Title: MMP1630 – ATP/GTP-binding site motif A (P-loop):ABC transporter:AAA ATPase, Methanococcus maripaludis [Q6LWS6]

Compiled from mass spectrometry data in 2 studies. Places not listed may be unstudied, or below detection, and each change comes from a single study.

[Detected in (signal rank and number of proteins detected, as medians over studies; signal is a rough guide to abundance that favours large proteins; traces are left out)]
- cultured cells — #480 of 1200 (2 studies)
- cultured cells (Methanococcus maripaludis with Desulfovibrio vulgaris) — #1400 of 3000 (1 study)

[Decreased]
- HR2 coculture sample 300 vs ancestral coculture [syntrophic coculture of Methanococcus maripaludis and Desulfovibrio vulgaris]: 3-fold (n=5)
- HR2 coculture sample 1000 vs ancestral coculture [syntrophic coculture of Methanococcus maripaludis and Desulfovibrio vulgaris]: 3.5-fold (n=5)